Proteins of seminal plasma extracellular vesicles from high-freezability Holstein bulls (1 to 437 of 1751)

Extracellular vesicles were isolated from the seminal plasma of Holstein bulls and their proteins were identified by label-free mass spectrometry. These bulls were classed as having high sperm freezability because their sperm kept good motility after freezing and thawing. Seminal plasma vesicles come mainly from the accessory sex glands and the epididymis, and they interact with sperm after ejaculation.

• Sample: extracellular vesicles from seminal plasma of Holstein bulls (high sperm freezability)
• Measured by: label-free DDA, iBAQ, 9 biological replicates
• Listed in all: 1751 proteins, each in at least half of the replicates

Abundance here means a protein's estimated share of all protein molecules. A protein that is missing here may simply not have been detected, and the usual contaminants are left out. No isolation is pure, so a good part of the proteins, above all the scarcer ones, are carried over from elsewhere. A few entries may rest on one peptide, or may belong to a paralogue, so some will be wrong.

gene,protein,amount (%)
NT5E,5'-nucleotidase,12
P02784,Seminal plasma protein PDC-109,4.8
P81019,Seminal plasma protein BSP-30 kDa,3.8
ENPEP,Aminopeptidase,3.4
DPP4,Dipeptidyl peptidase 4,3.4
EHD4,EH domain containing 4,2.9
CD9,CD9 antigen,2.8
ACE,Angiotensin-converting enzyme,2.2
spadh2,Spermadhesin 2,2.1
EZR,Ezrin,2.1
EHD1,EH domain-containing protein 1,2
SPADH1,Spermadhesin-1,2
PLET1,Placenta-expressed transcript 1 protein,1.8
VAMP3,Vesicle-associated membrane protein 3,1.4
AK1,Adenylate kinase isoenzyme 1,1.3
PROM2,Prominin 2,1.2
VNN2,Vanin 2,1.1
TSPAN1,Tetraspanin-1,1.1
SYNGR4,Synaptogyrin-4,1.1
SRN,Seminal ribonuclease,0.94
P04557,Seminal plasma protein A3,0.92
ENPP3,Ectonucleotide pyrophosphatase/phosphodiesterase family member 3,0.86
ACTG1,"Actin, cytoplasmic 2",0.84
CNTFR,Ciliary neurotrophic factor receptor subunit alpha,0.81
PYY2,Caltrin,0.74
NPPC,C-type natriuretic peptide,0.71
PLA2G7,Platelet-activating factor acetylhydrolase,0.65
AKR1B1,Aldo-keto reductase family 1 member B1,0.6
GLIPR1L1,GLIPR1-like protein 1,0.57
LGALS3BP,Galectin-3-binding protein,0.56
P82292,Spermadhesin Z13,0.55
UBC/UBA52/RPS27A/…,Polyubiquitin-C,0.54
ARRDC1,Arrestin domain-containing protein 1,0.52
DNASE1L3,Deoxyribonuclease,0.48
SERPINE2,Glia-derived nexin,0.48
LOC100295548,Lipocalin/cytosolic fatty-acid binding domain-containing protein,0.44
SYPL1,Synaptophysin like 1,0.44
VAMP8,Vesicle-associated membrane protein 8,0.43
PRSS8,tryptase,0.42
PGAM2,Phosphoglycerate mutase 2,0.37
SDCBP,Syndecan binding protein (Syntenin),0.34
EFNA1,Ephrin-A1,0.34
TMBIM1,PP1201 protein,0.34
RAC1,Ras-related C3 botulinum toxin substrate 1,0.33
PGK2,Phosphoglycerate kinase,0.32
TFPI2,Tissue factor pathway inhibitor 2,0.31
GPI,Glucose-6-phosphate isomerase,0.31
SLC2A3,"Solute carrier family 2, facilitated glucose transporter member 3",0.3
GNB1,Guanine nucleotide-binding protein G(I)/G(S)/G(T) subunit beta-1,0.3
RAB14,Ras-related protein Rab-14,0.28
CYB561,Transmembrane ascorbate-dependent reductase CYB561,0.28
RAB11B,Ras-related protein Rab-11B,0.27
ITM2B,Integral membrane protein 2B,0.27
PDCD6IP,Programmed cell death 6-interacting protein,0.26
NPC2,NPC intracellular cholesterol transporter 2,0.26
STX7,Syntaxin-7,0.25
CES5A,Carboxylic ester hydrolase,0.22
CMTM2,CKLF-like MARVEL transmembrane domain containing 2,0.22
YWHAZ,14-3-3 protein zeta/delta,0.21
HK1,hexokinase,0.21
TUBB4B,Tubulin beta-4B chain,0.21
ATP1B3,Sodium/potassium-transporting ATPase subunit beta-3,0.21
GPX5,Glutathione peroxidase,0.2
SCAMP2,Secretory carrier-associated membrane protein,0.2
MSLN,Mesothelin,0.2
CEACAM1,Carcinoembryonic antigen-related cell adhesion molecule 1 isoform 3Ls,0.2
STXBP2,Syntaxin-binding protein 1,0.19
PRSS55,Serine protease 55,0.19
STX12,Syntaxin-12,0.19
VAT1,Synaptic vesicle membrane protein VAT-1 homolog,0.19
PTTG1IP,PTTG1 interacting protein,0.18
GNAS,Guanine nucleotide-binding protein G(s) subunit alpha isoforms short,0.18
RHOA,Transforming protein RhoA,0.18
RAB2B,"RAB2B, member RAS onco family",0.17
PACSIN2,Protein kinase C and casein kinase substrate in neurons 2,0.17
PEBP1,Phosphatidylethanolamine-binding protein 1,0.17
TUBA3,Tubulin alpha-3 chain,0.17
RAP1A,Ras-related protein Rap-1A,0.16
PPIB,Peptidyl-prolyl cis-trans isomerase B,0.16
ALPL,"Alkaline phosphatase, tissue-nonspecific isozyme",0.16
ITFG1,Integrin alpha FG-GAP repeat containing 1,0.16
RAB2A,"RAB2A, member RAS onco family",0.16
FBP1,"Fructose-1,6-bisphosphatase 1",0.16
SNX18,Sorting nexin,0.15
GNA14,Guanine nucleotide-binding protein subunit alpha-14,0.15
TEX101,TEX101 protein,0.15
SOD1,Superoxide dismutase [Cu-Zn],0.15
AQP2,Aquaporin-2,0.14
TIMP2,Metalloproteinase inhibitor 2,0.14
BASP1,Brain acid soluble protein 1,0.14
NUCB1,Nucleobindin-1,0.14
MUC15,Mucin-15,0.14
SNAP23,Synaptosomal-associated protein,0.14
GIPC2,PDZ domain-containing protein GIPC2,0.14
GDI2,Rab GDP dissociation inhibitor beta,0.14
MFGE8,Lactadherin,0.14
SLC35F5,Solute carrier family 35 member F5,0.14
AQP7,Aquaporin-3,0.13
MME,Neprilysin,0.13
PRKAR1A,cAMP-dependent protein kinase type I-alpha regulatory subunit,0.13
SPINT2,Kunitz-type protease inhibitor 2,0.13
HSPA8,Heat shock cognate 71 kDa protein,0.13
CD46,Membrane cofactor protein,0.13
ARF1/ARF3,ADP-ribosylation factor 1,0.12
ANXA2,Annexin A2,0.12
ABCG2,Broad substrate specificity ATP-binding cassette transporter ABCG2,0.12
PRDX5,"Peroxiredoxin-5, mitochondrial",0.12
GPX3,Glutathione peroxidase 3,0.12
TMEM30A,Cell cycle control protein 50A,0.11
GNB2,Guanine nucleotide-binding protein G(I)/G(S)/G(T) subunit beta-2,0.11
LOC112443497,Peptidase S1 domain-containing protein,0.11
LTF,Lactotransferrin,0.11
HSPA1L,Heat shock 70 kDa protein 1-like,0.11
CSNK1G2,non-specific serine/threonine protein kinase,0.11
CCT2,T-complex protein 1 subunit beta,0.11
GPRC5C,G-protein coupled receptor family C group 5 member C,0.11
RAB1A,small monomeric GTPase,0.1
CDC42,Cell division control protein 42 homolog,0.1
HSP90AA1,Heat shock protein HSP 90-alpha,0.1
NHERF1,Na(+)/H(+) exchange regulatory cofactor NHE-RF1,0.1
DBI,Acyl-CoA-binding protein,0.1
DNAJC5,DnaJ homolog subfamily C member 5,0.1
TXNDC8,Thioredoxin,0.1
TPP2,Tripeptidyl-peptidase 2,0.1
EPCAM,Epithelial cell adhesion molecule,0.1
MAN2C1,alpha-mannosidase,0.1
RALB,small monomeric GTPase,0.096
NAALAD2,N-acetylated alpha-linked acidic dipeptidase 2,0.095
LOC112447767,Disintegrin and metalloproteinase domain-containing protein 20-like,0.095
GGT1,Glutathione hydrolase,0.095
QSOX1,Sulfhydryl oxidase,0.094
LOC507756PE=3SV=3,NAD(P)(+)--arginine ADP-ribosyltransferase,0.094
ANG1,Angiogenin-1,0.093
RHOG,Rho-related GTP-binding protein RhoG,0.091
ATP9A,Phospholipid-transporting ATPase,0.091
STX2,Syntaxin 2,0.091
ADAM7,ADAM metallopeptidase domain 7,0.09
SCAMP3,Secretory carrier-associated membrane protein 3,0.09
STX3,Syntaxin-3,0.09
LOC522128,Ig-like domain-containing protein,0.089
RALA,small monomeric GTPase,0.089
ANO6,Anoctamin,0.087
SIRPA,Tyrosine-protein phosphatase non-receptor type substrate 1,0.087
TSG101,TSG101 protein,0.087
ACSBG2,Long-chain-fatty-acid--CoA ligase ACSBG2,0.086
ART3,NAD(P)(+)--arginine ADP-ribosyltransferase,0.085
SLC16A1,Monocarboxylate transporter 1,0.085
CLTC,Clathrin heavy chain 1,0.085
ABCA14,ATP binding cassette subfamily A member 14,0.083
CCT5,T-complex protein 1 subunit epsilon,0.083
RAB5C,Ras-related protein Rab-5C,0.082
CCT7,T-complex protein 1 subunit eta,0.082
TCP1,T-complex protein 1 subunit alpha,0.082
SLC6A8,Sodium- and chloride-dependent creatine transporter 1,0.081
CCT3,T-complex protein 1 subunit gamma,0.081
CYSTM1,Cysteine-rich and transmembrane domain-containing protein 1,0.08
ELSPBP1,Epididymal sperm-binding protein 1,0.08
PTGDS,Prostaglandin-H2 D-isomerase,0.078
CAPN5,Calpain-5,0.078
ALDOA,Fructose-bisphosphate aldolase,0.078
GSTM3,Glutathione S-transferase,0.077
ANXA4,Annexin A4,0.077
PKM,Pyruvate kinase,0.077
FRK,Tyrosine-protein kinase,0.076
GML,Glycosylphosphatidylinositol anchored molecule like,0.075
GLIPR2,Golgi-associated plant pathogenesis-related protein 1,0.075
HEXB,Beta-hexosaminidase,0.075
CD82,Tetraspanin,0.073
CFL1,Cofilin-1,0.072
NCSTN,Nicastrin,0.072
TPPP2,Tubulin polymerization-promoting protein family member 2,0.071
CCT8,T-complex protein 1 subunit theta,0.071
LYPD4,Ly6/PLAUR domain-containing protein 4,0.07
TOLLIP,Toll-interacting protein,0.069
NAPA,Alpha-soluble NSF attachment protein,0.068
CCT4,T-complex protein 1 subunit delta,0.068
PRXL2B,Prostamide/prostaglandin F synthase,0.066
MROH2B,Maestro heat like repeat family member 2B,0.066
AQP9,Aquaporin-3,0.066
LOC527795,Peptidase S1 domain-containing protein,0.063
PRKACA,cAMP-dependent protein kinase catalytic subunit alpha,0.062
LDHC,L-lactate dehydrogenase,0.062
LOC100295703,CUB domain-containing protein,0.061
GNAI2,Guanine nucleotide-binding protein G(i) subunit alpha-2,0.061
CAPN11,Calcium-activated neutral proteinase 11,0.061
SLC44A2,Choline transporter-like protein 2,0.061
CNDP2,Cytosolic non-specific dipeptidase,0.061
CKB,Creatine kinase B-type,0.061
EDIL3,EGF-like repeat and discoidin I-like domain-containing protein 3,0.06
SORD,Sorbitol dehydrogenase,0.06
CCT6A,T-complex protein 1 subunit zeta,0.059
CLDN3,Claudin-3,0.059
ACTC1/ACTA1,"Actin, alpha cardiac muscle 1",0.058
PPIA,Peptidyl-prolyl cis-trans isomerase A,0.058
ATP1A1,Sodium/potassium-transporting ATPase subunit alpha-1,0.058
G8CY12,Beta-defensin,0.057
ENO1,Alpha-enolase,0.057
ARHGDIA,Rho GDP-dissociation inhibitor 1,0.057
MAL2,Protein MAL2,0.057
ATP11C,Phospholipid-transporting ATPase,0.057
FTH1,Ferritin heavy chain,0.057
LOC282255,Uncharacterized protein,0.056
LOC524810,Ig-like domain-containing protein,0.056
SLC3A2,SLC3A2 protein,0.055
SLC31A1,Copper transport protein,0.055
TCN2,Transcobalamin-2,0.055
RP2,Protein XRP2,0.054
IST1,IST1 homolog,0.053
RRAS,RAS related,0.053
PARK7,Parkinson disease protein 7 homolog,0.052
MIF,Macrophage migration inhibitory factor,0.052
GAPDH,Glyceraldehyde-3-phosphate dehydrogenase,0.052
LOC521568,Multidrug resistance-associated protein 4,0.052
FAT2,Protocadherin Fat 2,0.051
RNH1,Ribonuclease inhibitor,0.051
HRAS,small monomeric GTPase,0.051
G8CY17,Beta-defensin,0.05
SLC11A2,SLC11A2 protein,0.05
ATP6V1A,V-type proton ATPase catalytic subunit A,0.05
BSG,Basigin,0.049
CLIC1,Chloride intracellular channel protein 1,0.049
SDF4,45 kDa calcium-binding protein,0.049
RAB7A,Ras-related protein Rab-7a,0.048
NSF,Vesicle-fusing ATPase,0.048
LCP1,Lymphocyte cytosolic protein 1,0.048
SFT2D2,Vesicle transport protein,0.047
RAB1B,Ras-related protein Rab-1B,0.047
SCAMP4,Secretory carrier-associated membrane protein 4,0.047
RAB8A,Ras-related protein Rab-8A,0.047
EEF1A1/EEF1A2,Elongation factor 1-alpha 1,0.047
TOM1L1,Target of myb1 (Chicken)-like 1,0.047
RAP2C,Ras-related protein Rap-2c,0.047
GLB1,Beta-galactosidase,0.046
GNAQ,Guanine nucleotide-binding protein subunit alpha,0.046
RAB42,Ras-related protein Rab-42,0.046
MANBA,Beta-mannosidase,0.045
GNAI3,"Guanine nucleotide binding protein (G protein), alpha inhibiting activity polypeptide 3",0.045
DNPEP,Aspartyl aminopeptidase,0.045
RNASE4,Ribonuclease 4,0.045
TPP1,Tripeptidyl-peptidase 1,0.044
PEBP4,Phosphatidylethanolamine-binding protein 4,0.044
YWHAE,14-3-3 protein epsilon,0.044
IQGAP2,IQ motif containing GTPase activating protein 2,0.044
ATP6V1B2,"V-type proton ATPase subunit B, brain isoform",0.043
VAMP2,Vesicle-associated membrane protein 2,0.043
APPL2,DCC-interacting protein 13-beta,0.043
IGL@,IGL@ protein,0.043
FOLR1,Folate receptor alpha,0.043
GSTP1,Glutathione S-transferase P,0.043
WDR1,WD repeat-containing protein 1,0.043
MGC137030,Uncharacterized protein MGC137030,0.042
LOC101907989,Protein LEG1 homolog,0.042
SRR,Serine racemase,0.042
ITCH,E3 ubiquitin-protein ligase,0.041
NME1-2,Nucleoside diphosphate kinase A 2,0.041
B4GALT4,"Beta-1,4-galactosyltransferase",0.04
STOM,STOM protein,0.039
LOC523503,Alpha-mannosidase,0.039
SLCO2A1,Solute carrier organic anion transporter family member,0.039
GDI1,Rab GDP dissociation inhibitor alpha,0.038
CTSA,Carboxypeptidase,0.038
CTSD,Cathepsin D,0.038
MSMB,Beta-microseminoprotein,0.038
MYO1C,Unconventional myosin-Ic,0.038
RDX,Radixin,0.037
OSTF1,Osteoclast-stimulating factor 1,0.037
FABP5,Fatty acid-binding protein 5,0.037
CALM,Calmodulin,0.037
LOC529047,Peptidase S1 domain-containing protein,0.037
VPS28,Vacuolar protein sorting-associated protein 28 homolog,0.037
TEK,Angiopoietin-1 receptor,0.036
LRRC57,Leucine-rich repeat-containing protein 57,0.036
GALK1,Galactokinase,0.036
UCHL1,Ubiquitin carboxyl-terminal hydrolase isozyme L1,0.036
WARS2,"Tryptophan--tRNA ligase, mitochondrial",0.036
ATP1B1,Sodium/potassium-transporting ATPase subunit beta,0.035
AZGP1,Zinc-alpha-2-glycoprotein,0.035
TMPRSS2,Transmembrane protease serine 2,0.035
NUCB2,Nucleobindin 2,0.035
ST13,Heat shock 70kD protein binding protein,0.035
PLSCR2,Phospholipid scramblase 2,0.035
MDH1,"Malate dehydrogenase, cytoplasmic",0.035
YES1,Tyrosine-protein kinase,0.035
UGP2,UTP--glucose-1-phosphate uridylyltransferase,0.035
HSP90B1,Endoplasmin,0.034
CD81,CD81 antigen,0.034
CST6,Cystatin E/M,0.033
MELTF,Melanotransferrin,0.033
CTSV/CTSL,Cathepsin L2,0.033
E9LZ03,Prominin-1,0.033
SLC1A1,Excitatory amino acid transporter 3,0.033
CAPG,Macrophage-capping protein,0.033
THY1,Thy-1 membrane glycoprotein,0.033
SORT1,Sortilin,0.032
St6 Gal I,"Beta-galactoside alpha-2,6-sialyltransferase 1",0.032
IDH1,Isocitrate dehydrogenase [NADP] cytoplasmic,0.032
CD59,CD59 glycoprotein,0.032
ADAM32,ADAM metallopeptidase domain 32,0.032
HSPA1A,Heat shock 70 kDa protein 1A,0.032
PLPP1,Phospholipid phosphatase 1,0.031
RAM1,Ribonuclease A M1,0.031
MYO1D,Unconventional myosin-Id,0.031
ENTPD1,Ectonucleoside triphosphate diphosphohydrolase 1,0.031
RAB21,Ras-related protein Rab-21,0.031
C1QTNF5,C1QTNF5 protein,0.031
APPL1,DCC-interacting protein 13-alpha,0.031
LIPE,Hormone-sensitive lipase,0.03
LOC112443487,tryptase,0.03
TOM1,Target of myb1,0.03
DNAJB6,DnaJ homolog subfamily B member 6,0.03
PPP3R2,Calcineurin subunit B type 2,0.03
CHMP2A,Charged multivesicular body protein 2A,0.029
AKR1A1,Aldo-keto reductase family 1 member A1,0.029
RAC2,Ras-related C3 botulinum toxin substrate 2,0.029
PPEF1,Serine/threonine-protein phosphatase with EF-hands,0.029
PRPS1,Ribose-phosphate pyrophosphokinase 1,0.029
ADAM 1,Fertilin alpha,0.029
SLC34A2,Sodium-dependent phosphate transport protein 2B,0.028
RAB5A,Ras-related protein Rab-5A,0.028
HSPA2,Heat shock-related 70 kDa protein 2,0.028
DNAJC5B,DnaJ homolog subfamily C member 5B,0.028
HSPA13,Heat shock 70 kDa protein 13,0.028
BSPRY,B-box and SPRY domain containing,0.028
ACSL4,long-chain-fatty-acid--CoA ligase,0.028
NGF,Beta-nerve growth factor,0.027
SMIM5,Small integral membrane protein 5,0.027
HINT1,Adenosine 5'-monophosphoramidase HINT1,0.027
PSMB6,Proteasome subunit beta type-6,0.027
RAB35,Ras-related protein Rab-35,0.027
CD14,Monocyte differentiation antigen CD14,0.027
ANO1,Anoctamin,0.027
VPS37B,VPS37B subunit of ESCRT-I,0.027
SLC2A5,"Solute carrier family 2, facilitated glucose transporter member 5",0.027
ARF4,ADP-ribosylation factor 4,0.027
PNP,Purine nucleoside phosphorylase,0.027
HIP1,Huntingtin-interacting protein 1,0.026
NDRG3,Protein NDRG3,0.026
CD44,CD44 antigen,0.026
CNP,"2',3'-cyclic-nucleotide 3'-phosphodiesterase",0.026
LOC777692,Uncharacterized protein LOC777692,0.026
BAIAP2,BAR/IMD domain-containing adapter protein 2,0.026
CUL3,Cullin-3,0.026
ENTPD2,apyrase,0.026
CHMP4B,CHMP4B protein,0.025
MVB12B,Multivesicular body subunit 12B,0.025
LOC613282,Uncharacterized protein,0.025
NAPG,Gamma-soluble NSF attachment protein,0.025
RAB5B,"RAB5B, member RAS onco family",0.025
A0A3Q1N3I9,Ig-like domain-containing protein,0.025
PSMA2,Proteasome subunit alpha type-2,0.025
SLC17A5,Sialin,0.025
PRDX1,Peroxiredoxin-1,0.024
PSMB1,Proteasome subunit beta type-1,0.024
MPI,Mannose-6-phosphate isomerase,0.024
RTN4R,Reticulon 4 receptor,0.024
TKFC,Triokinase/FMN cyclase,0.024
LCN12,Lipocalin 12,0.024
GSTM1,Glutathione S-transferase Mu 1,0.024
VCP,Transitional endoplasmic reticulum ATPase,0.024
LYN,Tyrosine-protein kinase,0.024
ACOT11,Acyl-coenzyme A thioesterase 11,0.023
BLVRA,Biliverdin reductase A,0.023
RXRA,Retinoic acid receptor RXR,0.023
PSMA8,Proteasome subunit alpha type,0.023
ATP6V1G1,V-type proton ATPase subunit G 1,0.023
PSMA1,Proteasome subunit alpha type-1,0.023
ATP8B1,Phospholipid-transporting ATPase,0.023
MGC134563,Uncharacterized protein MGC134563,0.023
GUSB,Beta-glucuronidase,0.022
ANXA1,Annexin A1,0.022
TOM1L2,Target of myb1 like 2 membrane trafficking protein,0.022
LAP3,Cytosol aminopeptidase,0.022
CCT6B,Chaperonin containing TCP1 subunit 6B,0.022
PSMD11,26S proteasome non-ATPase regulatory subunit 11,0.022
MYO1B,Unconventional myosin-Ib,0.022
TPI1,Triosephosphate isomerase,0.022
PITPNA,Phosphatidylinositol transfer protein alpha isoform,0.021
OCLN,Occludin,0.021
PDZK1,Na(+)/H(+) exchange regulatory cofactor NHE-RF3,0.021
GNA11,Guanine nucleotide-binding protein subunit alpha-11,0.021
FTL,Ferritin light chain,0.021
PSMA5,Proteasome subunit alpha type-5,0.021
LOC786974,Beta-hexosaminidase,0.021
PRSS21,Serine protease 21,0.021
PSEN1,Presenilin-1,0.021
PTGR2,Prostaglandin reductase 2,0.02
TMEM59,Transmembrane protein 59,0.02
CNTN1,Contactin-1,0.02
GSTA1,Glutathione S-transferase A1,0.02
ADGRG1,Adhesion G-protein coupled receptor G1,0.02
NUDT11,Diphosphoinositol polyphosphate phosphohydrolase 3-beta,0.02
WBP2,WW domain binding protein 2,0.02
PRSS42,Serine protease 42,0.019
bTrappin-2,BTrappin-2 protein,0.019
A0A4D6BHS9,Glutathione peroxidase 6,0.019
HSPA5,Endoplasmic reticulum chaperone BiP,0.019
G5E622,Disintegrin and metalloproteinase domain-containing protein 20-like,0.019
EFNB1,Ephrin-B1,0.019
TSPAN6,Tetraspanin-6,0.019
CTSS,Cathepsin S,0.019
PSMC3,"Proteasome 26S subunit, ATPase 3",0.019
GOT1,"Aspartate aminotransferase, cytoplasmic",0.019
CTSB,Cathepsin B,0.019
BROX,BRO1 domain-containing protein BROX,0.019
TTYH3,Protein tweety homolog,0.019
TKT,Transketolase,0.018
UBTD1,Ubiquitin domain-containing protein 1,0.018
SCGB1D,Secretoglobin family 1D member,0.018
PRKAR2A,cAMP-dependent protein kinase type II-alpha regulatory subunit,0.018
VPS4B,Vacuolar protein sorting-associated protein 4B,0.018
ACTR1A,Actin related protein 1A,0.018
PLOD1,"Procollagen-lysine,2-oxoglutarate 5-dioxygenase 1",0.018
CHMP3,Charged multivesicular body protein 3,0.018
B2M,Beta-2-microglobulin,0.018
TXN,Thioredoxin,0.018
PSMD2,26S proteasome non-ATPase regulatory subunit 2,0.017
PRSS50,Probable threonine protease PRSS50,0.017
EFR3A,Protein EFR3 homolog A,0.017
HYOU1,Hypoxia up-regulated protein 1,0.017
PGP,Glycerol-3-phosphate phosphatase,0.017
PSAP,Prosaposin,0.017
KRAS,"KRAS proto-onco, GTPase",0.017
SERINC5,Serine incorporator 5,0.017
RAB4B,Ras-related protein Rab-4,0.017
CAND1,Cullin-associated NEDD8-dissociated protein 1,0.017
MYO6,Unconventional myosin-VI,0.017
F1N7P3,EF-hand domain-containing protein,0.017
SLC44A4,Choline transporter-like protein 4,0.016
VAMP1,Vesicle-associated membrane protein 1,0.016
ANXA11,Annexin A11,0.016
PSMC2,26S proteasome regulatory subunit 7,0.016
PSMC1,26S proteasome regulatory subunit 4,0.016
MARVELD3,MARVEL domain containing 3,0.016
LOC528518,Alpha-mannosidase,0.016
INHCA,Inhibitor of carbonic anhydrase,0.016
CD47,Leukocyte surface antigen CD47,0.016
PSMB5,Proteasome subunit beta type-5,0.016

The ecto-enzyme 5'-nucleotidase (NT5E) is the most abundant protein. Membrane peptidases (ENPEP, DPP4, ACE) and vesicle markers such as CD9, TSPAN1, syntenin, the EHD proteins and VAMP3 are also prominent. The major bovine seminal plasma proteins PDC-109 and BSP-30 kDa and the spermadhesins also rank highly; these are abundant secretions of the seminal vesicles and may partly be soluble material carried along with the vesicles.